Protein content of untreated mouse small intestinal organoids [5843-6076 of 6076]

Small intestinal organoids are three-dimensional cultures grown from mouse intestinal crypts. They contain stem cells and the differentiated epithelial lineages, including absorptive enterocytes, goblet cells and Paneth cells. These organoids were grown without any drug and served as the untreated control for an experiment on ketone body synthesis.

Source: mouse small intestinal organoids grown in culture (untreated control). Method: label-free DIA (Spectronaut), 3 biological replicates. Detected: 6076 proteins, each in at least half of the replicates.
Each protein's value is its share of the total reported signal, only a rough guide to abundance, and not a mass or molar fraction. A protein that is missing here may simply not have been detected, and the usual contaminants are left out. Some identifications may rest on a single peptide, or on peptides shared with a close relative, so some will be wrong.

Gene	Accession	Protein name	Share (ppm)
Gon7	P0C8B4	EKC/KEOPS complex subunit GON7	4.6
Banp	Q8VBU8	Protein BANP	4.6
Rai14	Q9EP71	Ankycorbin	4.6
Mef2d	Q63943	Myocyte-specific enhancer factor 2D	4.6
Map3k4	O08648	Mitogen-activated protein kinase kinase kinase 4	4.6
Tm4sf4	Q91XD3	Transmembrane 4 L6 family member 4	4.6
Bod1l	E9Q6J5	Biorientation of chromosomes in cell division protein 1-like 1	4.6
Abhd17b	Q7M759	Alpha/beta hydrolase domain-containing protein 17B	4.5
Lrp4	Q8VI56	Low-density lipoprotein receptor-related protein 4	4.5
Usp38	Q8BW70	Ubiquitin carboxyl-terminal hydrolase 38	4.5
S100a14	Q9D2Q8	Protein S100-A14	4.5
E2f3	O35261	Transcription factor E2F3	4.5
Mark3	Q03141	MAP/microtubule affinity-regulating kinase 3	4.5
Nr2f2/Nr2f1	P43135	COUP transcription factor 2	4.5
Gcc1	Q9D4H2	GRIP and coiled-coil domain-containing protein 1	4.5
Crtap	Q9CYD3	Cartilage-associated protein	4.5
Usp43	Q8BUM9	Ubiquitin carboxyl-terminal hydrolase 43	4.5
Mgat4b	Q812F8	Alpha-1,3-mannosyl-glycoprotein 4-beta-N-acetylglucosaminyltransferase B	4.4
Ptrhd1	D3Z4S3	Putative peptidyl-tRNA hydrolase PTRHD1	4.4
Tti1	Q91V83	TELO2-interacting protein 1 homolog	4.4
Polg2	Q9QZM2	DNA polymerase subunit gamma-2	4.4
Pol	P11369	LINE-1 retrotransposable element ORF2 protein	4.4
Ralgps2	Q9ERD6	Ras-specific guanine nucleotide-releasing factor RalGPS2	4.4
Arf2	Q8BSL7	ADP-ribosylation factor 2	4.4
Appbp2	Q9DAX9	Amyloid protein-binding protein 2	4.3
Ralgapa1	Q6GYP7	Ral GTPase-activating protein subunit alpha-1	4.3
Riok3	Q9DBU3	Serine/threonine-protein kinase RIO3	4.3
Plxna2	P70207	Plexin-A2	4.3
Trub1	Q8C0D0	Pseudouridylate synthase TRUB1	4.3
Cand2	Q6ZQ73	Cullin-associated NEDD8-dissociated protein 2	4.3
Ncoa1	P70365	Nuclear receptor coactivator 1	4.3
Mlx	O08609	Max-like protein X	4.3
Dhx33	Q80VY9	ATP-dependent RNA helicase DHX33	4.3
Hsd3b6/Hsd3b3	O35469	3 beta-hydroxysteroid dehydrogenase/Delta 5-->4-isomerase type 6	4.3
Lin9	Q8C735	Protein lin-9 homolog	4.2
Senp8	Q9D2Z4	Sentrin-specific protease 8	4.2
Psmb9	P28076	Proteasome subunit beta type-9	4.2
Ppl	Q9R269	Periplakin	4.2
Cdk13	Q69ZA1	Cyclin-dependent kinase 13	4.2
Ncoa2	Q61026	Nuclear receptor coactivator 2	4.1
Atp7b	Q64446	Copper-transporting ATPase 2	4.1
Tspan31	Q9CQ88	Tetraspanin-31	4.1
Phkg2	Q9DB30	Phosphorylase b kinase gamma catalytic chain, liver/testis isoform	4
Cptp	Q8BS40	Ceramide-1-phosphate transfer protein	4
Ppm1h	Q3UYC0	Protein phosphatase 1H	4
Pcp4l1	Q6W8Q3	Purkinje cell protein 4-like protein 1	4
Plch2	A2AP18	1-phosphatidylinositol 4,5-bisphosphate phosphodiesterase eta-2	4
Kctd8/Kctd16	Q50H33	BTB/POZ domain-containing protein KCTD8	4
Aldh4a1	Q8CHT0	Delta-1-pyrroline-5-carboxylate dehydrogenase, mitochondrial	4
Tbx3	P70324	T-box transcription factor TBX3	3.9
Noxo1	Q8VCM2	NADPH oxidase organizer 1	3.9
Triobp	Q99KW3	TRIO and F-actin-binding protein	3.9
Kifap3	P70188	Kinesin-associated protein 3	3.9
Tent2	Q91YI6	Poly(A) RNA polymerase GLD2	3.9
Chst4	Q9R1I1	Carbohydrate sulfotransferase 4	3.9
Mad2l1bp	Q9DCX1	MAD2L1-binding protein	3.9
Rnft1	Q9DCN7	E3 ubiquitin-protein ligase RNFT1	3.9
Macir	Q8VEB3	Macrophage immunometabolism regulator	3.8
Icmt	Q9EQK7	Protein-S-isoprenylcysteine O-methyltransferase	3.8
Pias1	O88907	E3 SUMO-protein ligase PIAS1	3.8
Micall1	Q8BGT6	MICAL-like protein 1	3.7
Tmem62	Q8BXJ9	Transmembrane protein 62	3.7
Tubgcp4	Q9D4F8	Gamma-tubulin complex component 4	3.7
Arsb	P50429	Arylsulfatase B	3.7
Yeats2	Q3TUF7	YEATS domain-containing protein 2	3.7
Foxp1	P58462	Forkhead box protein P1	3.7
Dock6	Q8VDR9	Dedicator of cytokinesis protein 6	3.7
Ccl25	O35903	C-C motif chemokine 25	3.6
Oma1	Q9D8H7	Metalloendopeptidase OMA1, mitochondrial	3.6
R3hcc1	Q8BSI6	R3H and coiled-coil domain-containing protein 1	3.6
Nuf2	Q99P69	Kinetochore protein Nuf2	3.6
Idua	P48441	Alpha-L-iduronidase	3.6
Mtfmt	Q9D799	Methionyl-tRNA formyltransferase, mitochondrial	3.5
Ipo13	Q8K0C1	Importin-13	3.5
Tmem267	Q8VDR5	Transmembrane protein 267	3.5
Mppe1	Q80XL7	Metallophosphoesterase 1	3.5
Plch1	Q4KWH5	1-phosphatidylinositol 4,5-bisphosphate phosphodiesterase eta-1	3.4
Git2	Q9JLQ2	ARF GTPase-activating protein GIT2	3.4
Rab3c	P62823	Ras-related protein Rab-3C	3.4
Bola3	Q8CEI1	BolA-like protein 3	3.4
Bcr	Q6PAJ1	Breakpoint cluster region protein	3.4
Phlpp2	Q8BXA7	PH domain leucine-rich repeat-containing protein phosphatase 2	3.4
Btbd9	Q8C726	BTB/POZ domain-containing protein 9	3.4
Rchy1	Q9CR50	RING finger and CHY zinc finger domain-containing protein 1	3.4
Aff4	Q9ESC8	AF4/FMR2 family member 4	3.4
Znf771	Q8BJ90	Zinc finger protein 771	3.3
Wwox	Q91WL8	WW domain-containing oxidoreductase	3.3
Syf2	Q9D198	Pre-mRNA-splicing factor SYF2	3.3
Akap8l	Q9R0L7	A-kinase anchor protein 8-like	3.3
Ugcg	O88693	Ceramide glucosyltransferase	3.2
Crb3	Q8QZT4	Protein crumbs homolog 3	3.2
Atm	Q62388	Serine-protein kinase ATM	3.2
Plekhb2	Q9QZC7	Pleckstrin homology domain-containing family B member 2	3.2
Tm7sf3	Q9CRG1	Transmembrane 7 superfamily member 3	3.2
Niban1	Q3UW53	Protein Niban 1	3.1
Dgka	O88673	Diacylglycerol kinase alpha	3.1
Gbe1	Q9D6Y9	1,4-alpha-glucan-branching enzyme	3.1
Dhx57	Q6P5D3	Putative ATP-dependent RNA helicase DHX57	3.1
Specc1	Q5SXY1	Cytospin-B	3.1
Gprc5a	Q8BHL4	Retinoic acid-induced protein 3	3.1
Phkb	Q7TSH2	Phosphorylase b kinase regulatory subunit beta	3.1
Mep1a	P28825	Meprin A subunit alpha	3
Zscan26	Q5RJ54	Zinc finger and SCAN domain-containing protein 26	3
Tsc2	Q61037	Tuberin	3
Zfp292	Q9Z2U2	Zinc finger protein 292	3
Sh3pxd2b	A2AAY5	SH3 and PX domain-containing protein 2B	3
Cryzl2	Q3UNZ8	Quinone oxidoreductase-like protein 2	3
Lztr1	Q9CQ33	Leucine-zipper-like transcriptional regulator 1	3
Kdm1b	Q8CIG3	Lysine-specific histone demethylase 1B	3
Slc12a6	Q924N4	Solute carrier family 12 member 6	2.9
Ttf1	Q62187	Transcription termination factor 1	2.9
Gas2	P11862	Growth arrest-specific protein 2	2.9
Tnip1	Q9WUU8	TNFAIP3-interacting protein 1	2.9
Gtf2h1	Q9DBA9	General transcription factor IIH subunit 1	2.9
Bet1l	O35153	BET1-like protein	2.9
Atp13a3	Q5XF89	Polyamine-transporting ATPase 13A3	2.9
Rybp	Q8CCI5	RING1 and YY1-binding protein	2.8
Sorcs2	Q9EPR5	VPS10 domain-containing receptor SorCS2	2.8
Cpeb3/Cpeb2	Q7TN99	Cytoplasmic polyadenylation element-binding protein 3	2.8
Ep300	B2RWS6	Histone acetyltransferase p300	2.7
Nmnat1	Q9EPA7	Nicotinamide/nicotinic acid mononucleotide adenylyltransferase 1	2.7
Sdc4	O35988	Syndecan-4	2.7
Prepl	Q8C167	Prolyl endopeptidase-like	2.7
Ercc1	P07903	DNA excision repair protein ERCC-1	2.7
Btnl2	O70355	Butyrophilin-like protein 2	2.7
Selenoo	Q9DBC0	Protein adenylyltransferase SelO, mitochondrial	2.7
Ccnl1	Q52KE7	Cyclin-L1	2.7
Gins1	Q9CZ15	DNA replication complex GINS protein PSF1	2.6
Ankrd49	Q8VE42	Ankyrin repeat domain-containing protein 49	2.6
Tcea3	P23881	Transcription elongation factor A protein 3	2.6
Mast3	Q3U214	Microtubule-associated serine/threonine-protein kinase 3	2.6
Lrrc8d	Q8BGR2	Volume-regulated anion channel subunit LRRC8D	2.6
Ctnnal1	O88327	Alpha-catulin	2.6
Nsrp1	Q5NCR9	Nuclear speckle splicing regulatory protein 1	2.6
Plb1	Q3TTY0	Phospholipase B1, membrane-associated	2.5
Znrf2	Q71FD5	E3 ubiquitin-protein ligase ZNRF2	2.5
Tead1	P30051	Transcriptional enhancer factor TEF-1	2.5
Ptpn9	O35239	Tyrosine-protein phosphatase non-receptor type 9	2.5
Syk	P48025	Tyrosine-protein kinase SYK	2.5
Atg101	Q9D8Z6	Autophagy-related protein 101	2.5
Slc35f6	Q8VE96	Solute carrier family 35 member F6	2.5
Cenpb	P27790	Major centromere autoantigen B	2.4
Mrc1	Q61830	Macrophage mannose receptor 1	2.4
Rab8b	P61028	Ras-related protein Rab-8B	2.4
Ptprn2	P80560	Receptor-type tyrosine-protein phosphatase N2	2.4
Pknox1	O70477	Homeobox protein PKNOX1	2.3
Bnip3l	Q9Z2F7	BCL2/adenovirus E1B 19 kDa protein-interacting protein 3-like	2.3
Rb1	P13405	Retinoblastoma-associated protein	2.2
Setd2	E9Q5F9	Histone-lysine N-methyltransferase SETD2	2.2
Znf746	Q3U133	Zinc finger protein 746	2.2
Bend3	Q6PAL0	BEN domain-containing protein 3	2.2
Lsm10	Q8QZX5	U7 snRNA-associated Sm-like protein LSm10	2.2
Zfyve26	Q5DU37	Zinc finger FYVE domain-containing protein 26	2.2
Miga1	Q4QQM5	Mitoguardin 1	2.2
Lyrm9	Q3UN90	LYR motif-containing protein 9	2.2
Tipin	Q91WA1	TIMELESS-interacting protein	2.2
Mplkip	Q9D011	M-phase-specific PLK1-interacting protein	2.2
Tuft1	O08970	Tuftelin	2.1
Znf652	Q5DU09	Zinc finger protein 652	2.1
Slco2b1	Q8BXB6	Solute carrier organic anion transporter family member 2B1	2.1
Atg4c	Q811C2	Cysteine protease ATG4C	2
Aagab	Q8R2R3	Alpha- and gamma-adaptin-binding protein p34	2
Rbm12b1	Q80YR9	RNA-binding protein 12B-A	2
Rnf168	Q80XJ2	E3 ubiquitin-protein ligase RNF168	2
Diaph3	Q9Z207	Protein diaphanous homolog 3	1.9
Wnk4	Q80UE6	Serine/threonine-protein kinase WNK4	1.8
Narf	Q9CYQ7	Nuclear prelamin A recognition factor	1.8
Rrp36	Q3UFY0	Ribosomal RNA processing protein 36 homolog	1.8
Q9CWB7	Q9CWB7	Glutaredoxin-like protein C5orf63 homolog	1.8
Tnik	P83510	Traf2 and NCK-interacting protein kinase	1.8
Fbxw11	Q5SRY7	F-box/WD repeat-containing protein 11	1.7
Smarcal1	Q8BJL0	SWI/SNF-related matrix-associated actin-dependent regulator of chromatin subfamily A-like protein 1	1.7
Tomm40l	Q9CZR3	Mitochondrial import receptor subunit TOM40B	1.7
H2bc14/H2bc9/H2bc18/…	P10854	Histone H2B type 1-M	1.6
Fam241a	Q9CZL2	Uncharacterized protein FAM241A	1.6
Tmem63b	Q3TWI9	Mechanosensitive cation channel TMEM63B	1.6
Wdfy3	Q6VNB8	WD repeat and FYVE domain-containing protein 3	1.5
Thnsl1	Q8BH55	Threonine synthase-like 1	1.5
Sik3	Q6P4S6	Serine/threonine-protein kinase SIK3	1.5
Xpc	P51612	DNA repair protein complementing XP-C cells homolog	1.5
Bcam	Q9R069	Basal cell adhesion molecule	1.5
Pomgnt2	Q8BW41	Protein O-linked-mannose beta-1,4-N-acetylglucosaminyltransferase 2	1.5
Maged1	Q9QYH6	Melanoma-associated antigen D1	1.5
Phlda1	Q62392	Pleckstrin homology-like domain family A member 1	1.4
Hsd11b2	P51661	11-beta-hydroxysteroid dehydrogenase type 2	1.4
Slc36a1	Q8K4D3	Proton-coupled amino acid transporter 1	1.4
Pip5k1b	P70181	Phosphatidylinositol 4-phosphate 5-kinase type-1 beta	1.4
Lgalsl	Q8VED9	Galectin-related protein	1.3
Tmc5	Q32NZ6	Transmembrane channel-like protein 5	1.2
Slc7a2	P18581	Cationic amino acid transporter 2	1.2
Rps6ka4	Q9Z2B9	Ribosomal protein S6 kinase alpha-4	1.2
Klhdc10	Q6PAR0	Kelch domain-containing protein 10	1.2
D8Ertd738e	Q8R1F0	Leydig cell tumor 10 kDa protein homolog	1.2
N4bp1	Q6A037	NEDD4-binding protein 1	1.2
Tmem164	Q6PHN7	Transmembrane protein 164	1.1
Nrip1	Q8CBD1	Nuclear receptor-interacting protein 1	1.1
Sash1	P59808	SAM and SH3 domain-containing protein 1	1.1
Msl1	Q6PDM1	Male-specific lethal 1 homolog	1
Itfg2	Q91WI7	KICSTOR complex protein ITFG2	0.99
Nostrin	Q6WKZ7	Nostrin	0.97
Eogt	Q8BYW9	EGF domain-specific O-linked N-acetylglucosamine transferase	0.95
Vangl2	Q91ZD4	Vang-like protein 2	0.94
Pja1	O55176	E3 ubiquitin-protein ligase Praja-1	0.93
Nhej1	Q3KNJ2	Non-homologous end-joining factor 1	0.9
Mindy2	Q6PDI6	Ubiquitin carboxyl-terminal hydrolase MINDY-2	0.89
Rbis	Q0VG62	Ribosomal biogenesis factor	0.87
Ascl2	O35885	Achaete-scute homolog 2	0.87
Dop1a	Q8BL99	Protein DOP1A	0.85
Fam83f	Q3UKU4	Protein FAM83F	0.85
Hmgn2	P09602	Non-histone chromosomal protein HMG-17	0.84
Anln	Q8K298	Anillin	0.82
Pcnt	P48725	Pericentrin	0.82
Cry1	P97784	Cryptochrome-1	0.79
Stim2	P83093	Stromal interaction molecule 2	0.76
Irak1	Q62406	Interleukin-1 receptor-associated kinase 1	0.75
Lzts2	Q91YU6	Leucine zipper putative tumor suppressor 2	0.66
Zbtb1	Q91VL9	Zinc finger and BTB domain-containing protein 1	0.64
Znf668	Q8K2R5	Zinc finger protein 668	0.62
Ccnd2	P30280	G1/S-specific cyclin-D2	0.61
Spag9	Q58A65	C-Jun-amino-terminal kinase-interacting protein 4	0.61
Q8K207	Q8K207	Uncharacterized protein C1orf21 homolog	0.55
Mink1	Q9JM52	Misshapen-like kinase 1	0.55
Mdm4	O35618	Protein Mdm4	0.51
Gmip	Q6PGG2	GEM-interacting protein	0.51
Abl1	P00520	Tyrosine-protein kinase ABL1	0.5
Xiap	Q60989	E3 ubiquitin-protein ligase XIAP	0.49
Enpp3	Q6DYE8	Ectonucleotide pyrophosphatase/phosphodiesterase family member 3	0.39
Mga	A2AWL7	MAX gene-associated protein	0.36
Map4k3	Q99JP0	Mitogen-activated protein kinase kinase kinase kinase 3	0.35
Phldb1	Q6PDH0	Pleckstrin homology-like domain family B member 1	0.33
Ing1	Q9QXV3	Inhibitor of growth protein 1	0.2
Apc	Q61315	Adenomatous polyposis coli protein	0.18
Zmym4	A2A791	Zinc finger MYM-type protein 4	0.17
Cttnbp2	B9EJA2	Cortactin-binding protein 2	0.12